# Trypanosoma cruzi TCDM_13936 – Ribosomal protein L30 ferredoxin-like fold domain-containing protein [V5BIB2]

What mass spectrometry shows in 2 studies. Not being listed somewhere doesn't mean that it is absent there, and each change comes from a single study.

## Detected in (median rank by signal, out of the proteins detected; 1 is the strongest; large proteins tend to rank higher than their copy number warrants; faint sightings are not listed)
• cultured cells  rank 1500 of 3400 (2 studies, 1200 to 1800)

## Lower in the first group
• Trypanosoma cruzi Sylvio X10 metacyclic trypomastigotes purified from culture vs Trypanosoma cruzi Sylvio X10 epimastigotes from axenic culture; metacyclic trypomastigotes vs epimastigotes: 1.8-fold (n=4)
• Trypanosoma cruzi Sylvio X10 amastigotes purified from infected H9-C2 cardiomyocyte cultures vs Trypanosoma cruzi Sylvio X10 epimastigotes from axenic culture; amastigotes vs epimastigotes: 3.7-fold (n=4)
• Trypanosoma cruzi Sylvio X10 cell culture-derived trypomastigotes from infected H9-C2 cardiomyocyte cultures vs Trypanosoma cruzi Sylvio X10 epimastigotes from axenic culture; cell-derived trypomastigotes vs epimastigotes: 3.4-fold (n=4)